== CFAP90 – Cilia- and flagella-associated protein 90 in Homo sapiens ==

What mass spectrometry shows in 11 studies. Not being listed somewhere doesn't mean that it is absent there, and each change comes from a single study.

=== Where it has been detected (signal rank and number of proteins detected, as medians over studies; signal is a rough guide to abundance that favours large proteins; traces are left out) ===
sperm [#1100 of 5000 (5 studies, 1000 to 3000)]
MO3.13 cells [#950 of 1700 (1 study)]
LPS141 cells [#2400 of 6600 (1 study)]
SK-MEL-147 cells [#3100 of 8000 (1 study)]
melanoma [#3000 of 7300 (1 study)]
bronchoalveolar lavage fluid [#2500 of 4600 (1 study)]

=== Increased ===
rosiglitazone vs solvent control, in adipocytes differentiated in culture from stromal vascular fraction cells of human subcutaneous adipose tissue: 2.4x (n=7)

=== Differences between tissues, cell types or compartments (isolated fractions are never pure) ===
FOXJ1-positive vs FOXJ1-negative epithelium, in laser-microdissected epithelial cells from human fallopian tube lesions and high-grade serous carcinoma: 3.1x higher (n=25)